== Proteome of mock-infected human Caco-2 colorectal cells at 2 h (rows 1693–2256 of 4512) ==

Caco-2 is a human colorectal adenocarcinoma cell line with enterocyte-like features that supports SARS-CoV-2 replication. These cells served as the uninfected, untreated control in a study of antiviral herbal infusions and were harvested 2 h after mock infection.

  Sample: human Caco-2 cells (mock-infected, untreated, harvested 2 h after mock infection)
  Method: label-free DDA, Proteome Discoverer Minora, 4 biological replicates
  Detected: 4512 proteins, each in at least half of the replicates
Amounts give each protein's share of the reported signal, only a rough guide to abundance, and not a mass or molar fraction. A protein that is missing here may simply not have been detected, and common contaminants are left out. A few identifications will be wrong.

gene	protein_name	amount (ppm)
SEC22B	Vesicle-trafficking protein SEC22b	70
PALM2AKAP2	PALM2-AKAP2 fusion protein	70
DYNLL2	Dynein light chain 2, cytoplasmic	70
ARF6	ADP-ribosylation factor 6	69
SFXN3	Sideroflexin-3	69
MT-ATP6	ATP synthase F(0) complex subunit a	69
PTGES2	Prostaglandin E synthase 2	69
THOC2	THO complex subunit 2	69
OSTC	Oligosaccharyltransferase complex subunit OSTC	69
KPNA1	Importin subunit alpha-5	69
PPIG	Peptidyl-prolyl cis-trans isomerase G	69
MRPS6	Small ribosomal subunit protein bS6m	69
PRPSAP2	Phosphoribosyl pyrophosphate synthase-associated protein 2	69
DNAJC2	DnaJ homolog subfamily C member 2	69
NAPG	Gamma-soluble NSF attachment protein	69
AP2A1	AP-2 complex subunit alpha-1	68
AKR1B1	Aldo-keto reductase family 1 member B1	68
SLC7A5	Large neutral amino acids transporter small subunit 1	68
CTBP1	C-terminal-binding protein 1	68
SCRN2	Secernin-2	68
MCMBP	Mini-chromosome maintenance complex-binding protein	68
THOC3	THO complex subunit 3	68
SIN3A	Paired amphipathic helix protein Sin3a	68
COPS5	COP9 signalosome complex subunit 5	68
BPNT1	3'(2'),5'-bisphosphate nucleotidase 1	68
GSPT1	Eukaryotic peptide chain release factor GTP-binding subunit ERF3A	68
RTKN	Rhotekin	68
KDM3B	Lysine-specific demethylase 3B	68
ASPH	Aspartyl/asparaginyl beta-hydroxylase	68
ENDOD1	Endonuclease domain-containing 1 protein	68
GOLGB1	Golgin subfamily B member 1	68
NUP54	Nucleoporin p54	67
MRPS30	Large ribosomal subunit protein mL65	67
NUP43	Nucleoporin Nup43	67
MRPS35	Small ribosomal subunit protein mS35	67
MAP2K1	Dual specificity mitogen-activated protein kinase kinase 1	67
SNX12	Sorting nexin-12	67
GLUL	Glutamine synthetase	67
RAB21	Ras-related protein Rab-21	67
PRMT3	Protein arginine N-methyltransferase 3	67
ZMPSTE24	CAAX prenyl protease 1 homolog	66
DNAJC5	DnaJ homolog subfamily C member 5	66
MRPS25	Small ribosomal subunit protein mS25	66
DYNC1LI2	Cytoplasmic dynein 1 light intermediate chain 2	66
PLCG1	1-phosphatidylinositol 4,5-bisphosphate phosphodiesterase gamma-1	66
UAP1L1	UDP-N-acetylhexosamine pyrophosphorylase-like protein 1	66
EIF1	Eukaryotic translation initiation factor 1	66
SLC35A4	SLC35A4 upstream open reading frame protein	66
HEXA	Beta-hexosaminidase subunit alpha	66
CARM1	Histone-arginine methyltransferase CARM1	66
PLOD3	Multifunctional procollagen lysine hydroxylase and glycosyltransferase LH3	66
CHMP1A	Charged multivesicular body protein 1a	66
MTX2	Metaxin-2	66
SNRPA	U1 small nuclear ribonucleoprotein A	66
OSGEPL1	tRNA N6-adenosine threonylcarbamoyltransferase, mitochondrial	66
MAD2L1	Mitotic spindle assembly checkpoint protein MAD2A	66
SPTLC1	Serine palmitoyltransferase 1	66
GTPBP1	GTP-binding protein 1	66
CDK2	Cyclin-dependent kinase 2	66
SNRPC	U1 small nuclear ribonucleoprotein C	65
ARFIP1	Arfaptin-1	65
MOV10	Helicase MOV-10	65
CSNK2A2	Casein kinase II subunit alpha'	65
PHPT1	14 kDa phosphohistidine phosphatase	65
SAR1B	Small COPII coat GTPase SAR1B	65
PXN	Paxillin	65
ELOC	Elongin-C	65
EFHD2	EF-hand domain-containing protein D2	65
LANCL1	Glutathione S-transferase LANCL1	65
NDUFAB1	Acyl carrier protein, mitochondrial	65
PLOD1	Procollagen-lysine,2-oxoglutarate 5-dioxygenase 1	65
MRPL17	Large ribosomal subunit protein bL17m	65
SUMO2	Small ubiquitin-related modifier 2	65
NUP153	Nuclear pore complex protein Nup153	64
UBXN7	UBX domain-containing protein 7	64
DNAJA3	DnaJ homolog subfamily A member 3, mitochondrial	64
PEG10	Retrotransposon-derived protein PEG10	64
SAP30BP	SAP30-binding protein	64
MRPL3	Large ribosomal subunit protein uL3m	64
GMDS	GDP-mannose 4,6 dehydratase	64
ZNF207	BUB3-interacting and GLEBS motif-containing protein ZNF207	64
HPDL	4-hydroxyphenylpyruvate dioxygenase-like protein	64
UFD1	Ubiquitin recognition factor in ER-associated degradation protein 1	64
SEC11A	Signal peptidase complex catalytic subunit SEC11A	64
COX7A2	Cytochrome c oxidase subunit 7A2, mitochondrial	64
ANP32E	Acidic leucine-rich nuclear phosphoprotein 32 family member E	64
WDR55	WD repeat-containing protein 55	64
STK24	Serine/threonine-protein kinase 24	63
RPP30	Ribonuclease P protein subunit p30	63
GNAI3	Guanine nucleotide-binding protein G(i) subunit alpha-3	63
LAMTOR3	Ragulator complex protein LAMTOR3	63
ATP6V1C1	V-type proton ATPase subunit C 1	63
PTK7	Inactive tyrosine-protein kinase 7	63
RACGAP1	Rac GTPase-activating protein 1	63
GNPNAT1	Glucosamine 6-phosphate N-acetyltransferase	63
ARF5	ADP-ribosylation factor 5	63
GALNT3	Polypeptide N-acetylgalactosaminyltransferase 3	63
ARHGAP5	Rho GTPase-activating protein 5	63
ATP13A1	Endoplasmic reticulum transmembrane helix translocase	63
NCBP2	Nuclear cap-binding protein subunit 2	63
APOBEC3B	DNA dC->dU-editing enzyme APOBEC-3B	63
ALG5	Dolichyl-phosphate beta-glucosyltransferase	63
MIPEP	Mitochondrial intermediate peptidase	62
SZRD1	SUZ RNA-binding domain-containing	62
HSD17B11	Estradiol 17-beta-dehydrogenase 11	62
RPF2	Ribosome production factor 2 homolog	62
MRPL50	Large ribosomal subunit protein mL50	62
UGT2A3	UDP-glucuronosyltransferase 2A3	62
NPLOC4	Nuclear protein localization protein 4 homolog	62
REXO4	RNA exonuclease 4	62
TXNDC12	Thioredoxin domain-containing protein 12	62
CD74	HLA class II histocompatibility antigen gamma chain	62
SLC26A2	Sulfate transporter	62
GTPBP6	Putative GTP-binding protein 6	61
CCDC124	Coiled-coil domain-containing protein 124	61
SF3A2	Splicing factor 3A subunit 2	61
PCYT2	Ethanolamine-phosphate cytidylyltransferase	61
HDAC1	Histone deacetylase 1	61
COX7C	Cytochrome c oxidase subunit 7C, mitochondrial	61
RFC1	Replication factor C subunit 1	61
MRPL2	Large ribosomal subunit protein uL2m	61
NUDCD1	NudC domain-containing protein 1	61
RAB18	Ras-related protein Rab-18	61
SEH1L	Nucleoporin SEH1	61
ZRANB2	Zinc finger Ran-binding domain-containing protein 2	61
POLD1	DNA polymerase delta catalytic subunit	61
ARL8B	ADP-ribosylation factor-like protein 8B	61
GSTK1	Glutathione S-transferase kappa 1	60
STOM	Stomatin	60
MRPL19	Large ribosomal subunit protein bL19m	60
SPATA20	Spermatogenesis-associated protein 20	60
HDAC2	Histone deacetylase 2	60
RPIA	Ribose-5-phosphate isomerase	60
MTDH	Protein LYRIC	60
UQCRH	Cytochrome b-c1 complex subunit 6, mitochondrial	60
DCUN1D5	DCN1-like protein 5	60
SLC25A22	Mitochondrial glutamate carrier 1	60
DDX39A	ATP-dependent RNA helicase DDX39A	60
UTP15	U3 small nucleolar RNA-associated protein 15 homolog	60
NDUFV2	NADH dehydrogenase [ubiquinone] flavoprotein 2, mitochondrial	60
MVD	Diphosphomevalonate decarboxylase	60
PIGS	GPI-anchor transamidase component PIGS	60
EBP	3-beta-hydroxysteroid-Delta(8),Delta(7)-isomerase	60
VAMP3	Vesicle-associated membrane protein 3	60
MRPS17	Small ribosomal subunit protein uS17m	60
RBM47	RNA-binding protein 47	59
UFL1	E3 UFM1-protein ligase 1	59
MRPS28	Small ribosomal subunit protein bS1m	59
SNX27	Sorting nexin-27	59
MCAT	Malonyl-CoA-acyl carrier protein transacylase, mitochondrial	59
NOP16	Nucleolar protein 16	59
EIF2B4	Translation initiation factor eIF2B subunit delta	59
NELFB	Negative elongation factor B	59
EIF2B1	Translation initiation factor eIF2B subunit alpha	59
TMX2	Thioredoxin-related transmembrane protein 2	59
MAN2A1	Alpha-mannosidase 2	59
ARL6IP5	PRA1 family protein 3	59
MYO18A	Unconventional myosin-XVIIIa	59
EED	Polycomb protein EED	59
PYM1	Partner of Y14 and mago	59
SPTLC2	Serine palmitoyltransferase 2	59
TMA7	Translation machinery-associated protein 7	59
MRPL22	Large ribosomal subunit protein uL22m	59
GOLM1	Golgi membrane protein 1	59
LSM7	U6 snRNA-associated Sm-like protein LSm7	58
MACF1	Microtubule-actin cross-linking factor 1, isoforms 1/2/3/4/5	58
CCNB1	G2/mitotic-specific cyclin-B1	58
FLOT2	Flotillin-2	58
FDFT1	Squalene synthase	58
NOC3L	Nucleolar complex protein 3 homolog	58
CHMP3	Charged multivesicular body protein 3	58
DYNLRB1	Dynein light chain roadblock-type 1	58
MAGED2	Melanoma-associated antigen D2	58
RTN4IP1	NAD(P)H oxidoreductase RTN4IP1, mitochondrial	58
KDM1A	Lysine-specific histone demethylase 1A	58
PGRMC2	Membrane-associated progesterone receptor component 2	58
PRPF31	U4/U6 small nuclear ribonucleoprotein Prp31	58
MTPN	Myotrophin	58
LYPLA2	Acyl-protein thioesterase 2	58
NIPSNAP2	Protein NipSnap homolog 2	58
TBL1XR1	F-box-like/WD repeat-containing protein TBL1XR1	58
TBCB	Tubulin-folding cofactor B	57
DDX41	Probable ATP-dependent RNA helicase DDX41	57
RBM3	RNA-binding protein 3	57
NUP88	Nuclear pore complex protein Nup88	57
MRPL16	Large ribosomal subunit protein uL16m	57
NUDCD2	NudC domain-containing protein 2	57
ZC3HAV1L	Zinc finger CCCH-type antiviral protein 1-like	57
NELFCD	Negative elongation factor C/D	57
NPM3	Nucleoplasmin-3	57
ITGA2	Integrin alpha-2	57
GMPR2	GMP reductase 2	57
NOP14	Nucleolar protein 14	57
STAMBP	STAM-binding protein	57
OSBPL3	Oxysterol-binding protein-related protein 3	57
MRPS26	Small ribosomal subunit protein mS26	57
PUS1	Pseudouridylate synthase 1 homolog	57
BMS1	Ribosome biogenesis protein BMS1 homolog	56
EDC3	Enhancer of mRNA-decapping protein 3	56
SMNDC1	Survival of motor neuron-related-splicing factor 30	56
RHPN2	Rhophilin-2	56
AP3S1	AP-3 complex subunit sigma-1	56
EMC1	ER membrane protein complex subunit 1	56
EEF1E1	Eukaryotic translation elongation factor 1 epsilon-1	56
UBE4A	Ubiquitin conjugation factor E4 A	56
TMEM109	Voltage-gated monoatomic cation channel TMEM109	56
COIL	Coilin	56
GADD45GIP1	Large ribosomal subunit protein mL64	56
NOC4L	Nucleolar complex protein 4 homolog	56
PFDN1	Prefoldin subunit 1	56
PAIP1	Polyadenylate-binding protein-interacting protein 1	56
CDC23	Cell division cycle protein 23 homolog	56
PPP1R12A	Protein phosphatase 1 regulatory subunit 12A	56
NIP7	60S ribosome subunit biogenesis protein NIP7 homolog	56
RAB3GAP1	Rab3 GTPase-activating protein catalytic subunit	56
CRAT	Carnitine O-acetyltransferase	56
APPL2	DCC-interacting protein 13-beta	56
RIDA	2-iminobutanoate/2-iminopropanoate deaminase	56
FAHD1	Oxaloacetate tautomerase FAHD1, mitochondrial	55
MRPL43	Large ribosomal subunit protein mL43	55
DHX30	ATP-dependent RNA helicase DHX30	55
LSM6	U6 snRNA-associated Sm-like protein LSm6	55
TATDN1	Deoxyribonuclease TATDN1	55
HNMT	Histamine N-methyltransferase	55
KIF11	Kinesin-like protein KIF11	55
BST2	Bone marrow stromal antigen 2	55
SMYD5	Protein-lysine N-trimethyltransferase SMYD5	55
SEPHS1	Selenide, water dikinase 1	55
CYP27A1	Sterol 26-hydroxylase, mitochondrial	55
PSIP1	PC4 and SFRS1-interacting protein	55
NDUFA13	NADH dehydrogenase [ubiquinone] 1 alpha subcomplex subunit 13	55
PM20D2	Xaa-Arg dipeptidase	55
PRKAA1	5'-AMP-activated protein kinase catalytic subunit alpha-1	55
CYBA	Cytochrome b-245 light chain	55
NTMT1	N-terminal Xaa-Pro-Lys N-methyltransferase 1	55
MT-ATP8	ATP synthase F(0) complex subunit 8	55
FLOT1	Flotillin-1	55
HTRA2	Serine protease HTRA2, mitochondrial	55
WDHD1	WD repeat and HMG-box DNA-binding protein 1	55
PPP5C	Serine/threonine-protein phosphatase 5	54
LIG3	DNA ligase 3	54
EIF2B5	Translation initiation factor eIF2B subunit epsilon	54
ADAM10	Disintegrin and metalloproteinase domain-containing protein 10	54
PECR	Peroxisomal trans-2-enoyl-CoA reductase	54
TMED4	Transmembrane emp24 domain-containing protein 4	54
PPIH	Peptidyl-prolyl cis-trans isomerase H	54
MTAP	S-methyl-5'-thioadenosine phosphorylase	54
NDUFA8	NADH dehydrogenase [ubiquinone] 1 alpha subcomplex subunit 8	54
OXA1L	Mitochondrial inner membrane protein OXA1L	54
PRPS1	Ribose-phosphate pyrophosphokinase 1	54
MAPK3	Mitogen-activated protein kinase 3	54
ISYNA1	Inositol-3-phosphate synthase 1	54
NDUFB11	NADH dehydrogenase [ubiquinone] 1 beta subcomplex subunit 11, mitochondrial	54
SYNJ2BP	Synaptojanin-2-binding protein	53
XAB2	Pre-mRNA-splicing factor SYF1	53
HMGCS2	Hydroxymethylglutaryl-CoA synthase, mitochondrial	53
LGALS3BP	Galectin-3-binding protein	53
GCDH	Glutaryl-CoA dehydrogenase, mitochondrial	53
GTF3C1	General transcription factor 3C polypeptide 1	53
POLR1C	DNA-directed RNA polymerases I and III subunit RPAC1	53
CASP6	Caspase-6	53
PPP1R2	Protein phosphatase inhibitor 2	53
NUP210	Nuclear pore membrane glycoprotein 210	53
GLRX5	Glutaredoxin-related protein 5, mitochondrial	53
ERAL1	GTPase Era, mitochondrial	53
ENSA	Alpha-endosulfine	53
BUD31	Protein BUD31 homolog	53
ITPA	Inosine triphosphate pyrophosphatase	53
CTPS2	CTP synthase 2	53
ACBD3	Golgi resident protein GCP60	53
DYNC1LI1	Cytoplasmic dynein 1 light intermediate chain 1	53
PTCD1	Pentatricopeptide repeat-containing protein 1, mitochondrial	53
MPHOSPH10	U3 small nucleolar ribonucleoprotein protein MPP10	53
PTRH2	Peptidyl-tRNA hydrolase 2, mitochondrial	53
CORO2A	Coronin-2A	53
RTF2	Replication termination factor 2	53
MRPL41	Large ribosomal subunit protein mL41	53
RRP7A	Ribosomal RNA-processing protein 7 homolog A	52
MGMT	Methylated-DNA--protein-cysteine methyltransferase	52
CHLSN	Protein cholesin	52
GNG12	Guanine nucleotide-binding protein G(I)/G(S)/G(O) subunit gamma-12	52
PYCR3	Pyrroline-5-carboxylate reductase 3	52
PQBP1	Polyglutamine-binding protein 1	52
KLC1	Kinesin light chain 1	52
STAT3	Signal transducer and activator of transcription 3	52
GNPAT	Dihydroxyacetone phosphate acyltransferase	52
UFC1	Ubiquitin-fold modifier-conjugating enzyme 1	52
IRF2BP2	Interferon regulatory factor 2-binding protein 2	52
ARFGAP2	ADP-ribosylation factor GTPase-activating protein 2	52
MRPL20	Large ribosomal subunit protein bL20m	52
NUP85	Nuclear pore complex protein Nup85	52
L2HGDH	L-2-hydroxyglutarate dehydrogenase, mitochondrial	52
DRG2	Developmentally-regulated GTP-binding protein 2	52
LAS1L	Ribosomal biogenesis protein LAS1L	52
GPRC5A	Retinoic acid-induced protein 3	52
TMCO1	Calcium load-activated calcium channel	52
AURKA	Aurora kinase A	51
SRA1	Steroid receptor RNA activator 1	51
SLC4A1AP	Kanadaptin	51
FKBP8	Peptidyl-prolyl cis-trans isomerase FKBP8	51
TXNDC9	Thioredoxin domain-containing protein 9	51
FAM98A	Protein FAM98A	51
KIF2A	Kinesin-like protein KIF2A	51
NCSTN	Nicastrin	51
NDUFS8	NADH dehydrogenase [ubiquinone] iron-sulfur protein 8, mitochondrial	51
GPKOW	G-patch domain and KOW motifs-containing protein	51
MRPS18A	Large ribosomal subunit protein mL66	51
PPP2R5D	Serine/threonine-protein phosphatase 2A 56 kDa regulatory subunit delta isoform	51
QDPR	Dihydropteridine reductase	51
AGFG1	Arf-GAP domain and FG repeat-containing protein 1	51
PLAA	Phospholipase A-2-activating protein	51
TIGAR	Fructose-2,6-bisphosphatase TIGAR	51
NHLRC2	NHL repeat-containing protein 2	51
ILK	Scaffold protein ILK	51
MRPL27	Large ribosomal subunit protein bL27m	51
BCAM	Basal cell adhesion molecule	51
NT5C2	Cytosolic purine 5'-nucleotidase	51
LSM2	U6 snRNA-associated Sm-like protein LSm2	51
PPM1H	Protein phosphatase 1H	50
PAWR	PRKC apoptosis WT1 regulator protein	50
ZC3H14	Zinc finger CCCH domain-containing protein 14	50
KYAT3	Kynurenine--oxoglutarate transaminase 3	50
TELO2	Telomere length regulation protein TEL2 homolog	50
ATAD1	Outer mitochondrial transmembrane helix translocase	50
SLC12A2	Solute carrier family 12 member 2	50
SAP18	Histone deacetylase complex subunit SAP18	50
NUP62	Nuclear pore glycoprotein p62	50
EXOSC7	Exosome complex component RRP42	50
BANF1	Barrier-to-autointegration factor	50
DNPH1	5-hydroxymethyl-dUMP N-hydrolase	50
CRNKL1	Crooked neck-like protein 1	50
MRPS16	Small ribosomal subunit protein bS16m	50
NDUFA10	NADH dehydrogenase [ubiquinone] 1 alpha subcomplex subunit 10, mitochondrial	49
FKBP9	Peptidyl-prolyl cis-trans isomerase FKBP9	49
DNAJC11	DnaJ homolog subfamily C member 11	49
LARP4	La-related protein 4	49
GGH	Gamma-glutamyl hydrolase	49
IGF2R	Cation-independent mannose-6-phosphate receptor	49
NENF	Neudesin	49
STRN3	Striatin-3	49
RMDN3	Regulator of microtubule dynamics protein 3	49
CYP2S1	Cytochrome P450 2S1	49
HDGFL2	Hepatoma-derived growth factor-related protein 2	49
CIP2A	Protein CIP2A	49
KIF20A	Kinesin-like protein KIF20A	49
PRKAR1A	cAMP-dependent protein kinase type I-alpha regulatory subunit	49
MRPL47	Large ribosomal subunit protein uL29m	49
GBA1	Lysosomal acid glucosylceramidase	49
AP3M1	AP-3 complex subunit mu-1	49
NDUFA2	NADH dehydrogenase [ubiquinone] 1 alpha subcomplex subunit 2	49
SCYL1	N-terminal kinase-like protein	49
DNTTIP2	Deoxynucleotidyltransferase terminal-interacting protein 2	49
PLEKHG3	Pleckstrin homology domain-containing family G member 3	49
CD81	CD81 antigen	49
MRPL40	Large ribosomal subunit protein mL40	49
TFCP2	Alpha-globin transcription factor CP2	49
ARSL	Arylsulfatase L	48
SACM1L	Phosphatidylinositol-3-phosphatase SAC1	48
NDRG1	Protein NDRG1	48
FAH	Fumarylacetoacetase	48
RBMX	RNA-binding motif protein, X chromosome	48
GTF2F2	General transcription factor IIF subunit 2	48
FAM83F	Protein FAM83F	48
GYS1	Glycogen [starch] synthase, muscle	48
PRRC2A	Protein PRRC2A	48
CALD1	Caldesmon	48
GCA	Grancalcin	48
OGA	Protein O-GlcNAcase	48
HIP1R	Huntingtin-interacting protein 1-related protein	48
RNMT	mRNA cap guanine-N(7) methyltransferase	48
ERGIC3	Endoplasmic reticulum-Golgi intermediate compartment protein 3	48
THUMPD1	THUMP domain-containing protein 1	47
KIFBP	KIF-binding protein	47
UGT8	2-hydroxyacylsphingosine 1-beta-galactosyltransferase	47
TRMT6	tRNA (adenine(58)-N(1))-methyltransferase non-catalytic subunit TRM6	47
COA3	Cytochrome c oxidase assembly factor 3 homolog, mitochondrial	47
GPAA1	GPI-anchor transamidase component GPAA1	47
ERLIN2	Erlin-2	47
PPP4C	Serine/threonine-protein phosphatase 4 catalytic subunit	47
LAMTOR1	Ragulator complex protein LAMTOR1	47
OXSR1	Serine/threonine-protein kinase OSR1	47
ATG3	Ubiquitin-like-conjugating enzyme ATG3	47
DIP2B	Disco-interacting protein 2 homolog B	47
SWAP70	Switch-associated protein 70	47
NHP2	H/ACA ribonucleoprotein complex subunit 2	47
DHX36	ATP-dependent DNA/RNA helicase DHX36	47
ABHD11	sn-1-specific diacylglycerol lipase ABHD11	47
DNAJB12	DnaJ homolog subfamily B member 12	47
MMUT	Methylmalonyl-CoA mutase, mitochondrial	47
SLTM	SAFB-like transcription modulator	46
GSTM3	Glutathione S-transferase Mu 3	46
GTF3C5	General transcription factor 3C polypeptide 5	46
ABRACL	Costars family protein ABRACL	46
RANBP3	Ran-binding protein 3	46
MCCC1	Methylcrotonoyl-CoA carboxylase subunit alpha, mitochondrial	46
PRP4K	Serine/threonine-protein kinase PRP4 homolog	46
UBLCP1	Ubiquitin-like domain-containing CTD phosphatase 1	46
RNASEH2B	Ribonuclease H2 subunit B	46
RPE	Ribulose-phosphate 3-epimerase	46
NELFE	Negative elongation factor E	46
PPAN	Suppressor of SWI4 1 homolog	46
ARHGEF1	Rho guanine nucleotide exchange factor 1	46
CDC123	Translation initiation factor eIF2 assembly protein	46
CD2BP2	CD2 antigen cytoplasmic tail-binding protein 2	46
TCAF1	TRPM8 channel-associated factor 1	46
CD44	CD44 antigen	46
HMOX1	Heme oxygenase 1	46
BRI3BP	BRI3-binding protein	46
LARP4B	La-related protein 4B	46
TYMS	Thymidylate synthase	46
PFN2	Profilin-2	45
TK1	Thymidine kinase, cytosolic	45
PTRHD1	Putative peptidyl-tRNA hydrolase PTRHD1	45
ATP6V1H	V-type proton ATPase subunit H	45
SDAD1	Protein SDA1 homolog	45
SRC	Proto-oncogene tyrosine-protein kinase Src	45
HNRNPLL	Heterogeneous nuclear ribonucleoprotein L-like	45
NUDT19	Acyl-coenzyme A diphosphatase NUDT19	45
SCAMP2	Secretory carrier-associated membrane protein 2	45
CKS1B	Cyclin-dependent kinases regulatory subunit 1	45
ACADSB	Short/branched chain specific acyl-CoA dehydrogenase, mitochondrial	45
CERT1	Ceramide transfer protein	45
TPP1	Tripeptidyl-peptidase 1	45
TWF2	Twinfilin-2	45
EXOSC9	Exosome complex component RRP45	45
AAAS	Aladin	45
NAPRT	Nicotinate phosphoribosyltransferase	45
SLX9	Ribosome biogenesis protein SLX9 homolog	45
TMEM245	Transmembrane protein 245	45
OCLN	Occludin	45
SNX4	Sorting nexin-4	45
ATE1	Arginyl-tRNA--protein transferase 1	45
DDX52	Probable ATP-dependent RNA helicase DDX52	45
DPY30	Protein dpy-30 homolog	44
NFATC2	Nuclear factor of activated T-cells, cytoplasmic 2	44
PIK3C2A	Phosphatidylinositol 4-phosphate 3-kinase C2 domain-containing subunit alpha	44
DNAJC3	DnaJ homolog subfamily C member 3	44
SCO1	Protein SCO1 homolog, mitochondrial	44
TMTC3	Protein O-mannosyl-transferase TMTC3	44
AACS	Acetoacetyl-CoA synthetase	44
RAP1B	Ras-related protein Rap-1b	44
TRA2A	Transformer-2 protein homolog alpha	44
GAMT	Guanidinoacetate N-methyltransferase	44
UAP1	UDP-N-acetylhexosamine pyrophosphorylase	44
CD276	CD276 antigen	44
GNA11	Guanine nucleotide-binding protein subunit alpha-11	44
MYCBP	c-Myc-binding protein	44
PPCS	Phosphopantothenate--cysteine ligase	44
CTBP2	C-terminal-binding protein 2	44
GPC3	Glypican-3	44
ERLIN1	Erlin-1	44
ILKAP	Integrin-linked kinase-associated serine/threonine phosphatase 2C	44
DNAJC13	DnaJ homolog subfamily C member 13	44
RAB8A	Ras-related protein Rab-8A	43
DNAJC10	DnaJ homolog subfamily C member 10	43
LCLAT1	Lysocardiolipin acyltransferase 1	43
P4HA2	Prolyl 4-hydroxylase subunit alpha-2	43
DPYSL5	Dihydropyrimidinase-related protein 5	43
CPPED1	Serine/threonine-protein phosphatase CPPED1	43
RAB11FIP1	Rab11 family-interacting protein 1	43
ADISSP	Adipose-secreted signaling protein	43
MMAB	Corrinoid adenosyltransferase MMAB	43
ZNF622	Cytoplasmic 60S subunit biogenesis factor ZNF622	43
PWP1	Periodic tryptophan protein 1 homolog	43
CDK11B	Cyclin-dependent kinase 11B	43
METTL16	RNA N(6)-adenosine-methyltransferase METTL16	43
FLII	Protein flightless-1 homolog	43
GSTA2	Glutathione S-transferase A2	43
TKFC	Triokinase/FMN cyclase	43
S100A6	Protein S100-A6	43
UGT1A6	UDP-glucuronosyltransferase 1A6	43
SYPL1	Synaptophysin-like protein 1	43
RALA	Ras-related protein Ral-A	43
BCS1L	Mitochondrial chaperone BCS1	43
TIAL1	Nucleolysin TIAR	43
PPP4R2	Serine/threonine-protein phosphatase 4 regulatory subunit 2	43
PPWD1	Peptidylprolyl isomerase domain and WD repeat-containing protein 1	43
SLC25A4	ADP/ATP translocase 1	43
STRBP	Spermatid perinuclear RNA-binding protein	42
ANO6	Anoctamin-6	42
MAPKAPK2	MAP kinase-activated protein kinase 2	42
CDK5RAP1	Mitochondrial tRNA methylthiotransferase CDK5RAP1	42
BCAS2	Pre-mRNA-splicing factor SPF27	42
PUS7	Pseudouridylate synthase 7 homolog	42
TOR1AIP1	Torsin-1A-interacting protein 1	42
EIF2B2	Translation initiation factor eIF2B subunit beta	42
MRPL53	Large ribosomal subunit protein mL53	42
STUB1	E3 ubiquitin-protein ligase CHIP	42
PPP1R7	Protein phosphatase 1 regulatory subunit 7	42
FAR1	Fatty acyl-CoA reductase 1	42
YES1	Tyrosine-protein kinase Yes	42
CYRIB	CYFIP-related Rac1 interactor B	42
ATL2	Atlastin-2	42
ALAD	Delta-aminolevulinic acid dehydratase	42
C11orf98	Uncharacterized protein C11orf98	42
CCS	Copper chaperone for superoxide dismutase	42
IWS1	Protein IWS1 homolog	42
RAD23A	UV excision repair protein RAD23 homolog A	42
PRKCI	Protein kinase C iota type	42
ANKMY2	Ankyrin repeat and MYND domain-containing protein 2	42
MRPL14	Large ribosomal subunit protein uL14m	41
SCAF11	Protein SCAF11	41
NDUFA6	NADH dehydrogenase [ubiquinone] 1 alpha subcomplex subunit 6	41
IMP4	U3 small nucleolar ribonucleoprotein protein IMP4	41
POLR2H	DNA-directed RNA polymerases I, II, and III subunit RPABC3	41
TRIP10	Cdc42-interacting protein 4	41
CDC73	Parafibromin	41
BTF3L4	Transcription factor BTF3 homolog 4	41
SPINT2	Kunitz-type protease inhibitor 2	41
RRP15	RRP15-like protein	41
GCLC	Glutamate--cysteine ligase catalytic subunit	41
NIF3L1	NIF3-like protein 1	41
NRDC	Nardilysin	41
PMVK	Phosphomevalonate kinase	41
LIMS1	LIM and senescent cell antigen-like-containing domain protein 1	41
MGST3	Glutathione S-transferase 3, mitochondrial	41
NOL7	U3 small nucleolar RNA-associated protein NOL7	41
AP2S1	AP-2 complex subunit sigma	41
PAF1	RNA polymerase II-associated factor 1 homolog	41
NUP35	Nucleoporin NUP35	41
PC	Pyruvate carboxylase, mitochondrial	40
DERA	Deoxyribose-phosphate aldolase	40
LRRC1	Leucine-rich repeat-containing protein 1	40
TMEM214	Transmembrane protein 214	40
TMEM185B	Transmembrane protein 185B	40
SAAL1	Protein SAAL1	40
NDUFA5	NADH dehydrogenase [ubiquinone] 1 alpha subcomplex subunit 5	40
VPS4A	Vacuolar protein sorting-associated protein 4A	40
KIFC1	Kinesin-like protein KIFC1	40
PSMG1	Proteasome assembly chaperone 1	40
PIH1D1	PIH1 domain-containing protein 1	40
MSI2	RNA-binding protein Musashi homolog 2	40
PAAF1	Proteasomal ATPase-associated factor 1	40
TPD52	Tumor protein D52	40
FSCN1	Fascin	40
LIN7C	Protein lin-7 homolog C	40
HMGA2	High mobility group protein HMGI-C	40
GOLGA2	Golgin subfamily A member 2	40
FN3K	Fructosamine-3-kinase	40
FNTA	Protein farnesyltransferase/geranylgeranyltransferase type-1 subunit alpha	40
HIKESHI	Protein Hikeshi	40
LSM4	U6 snRNA-associated Sm-like protein LSm4	40
GMPPA	Mannose-1-phosphate guanylyltransferase regulatory subunit alpha	40
CXADR	Coxsackievirus and adenovirus receptor	39
MRPL58	Large ribosomal subunit protein mL62	39
PPP1CC	Serine/threonine-protein phosphatase PP1-gamma catalytic subunit	39
STT3B	Dolichyl-diphosphooligosaccharide--protein glycosyltransferase subunit STT3B	39
YTHDF1	YTH domain-containing family protein 1	39
SNX1	Sorting nexin-1	39
LSG1	Large subunit GTPase 1 homolog	39
SPRYD4	SPRY domain-containing protein 4	39
RBM27	RNA-binding protein 27	39
ABCF3	ATP-binding cassette sub-family F member 3	39
LNPEP	Leucyl-cystinyl aminopeptidase	39
SH3GLB2	Endophilin-B2	39
TACC3	Transforming acidic coiled-coil-containing protein 3	39
KCT2	Keratinocyte-associated transmembrane protein 2	39
MRI1	Methylthioribose-1-phosphate isomerase	39
DBR1	Lariat debranching enzyme	39
LEMD3	Inner nuclear membrane protein Man1	39
PODXL	Podocalyxin	39
YME1L1	ATP-dependent zinc metalloprotease YME1L1	39
PDCL3	Phosducin-like protein 3	39
NUSAP1	Nucleolar and spindle-associated protein 1	39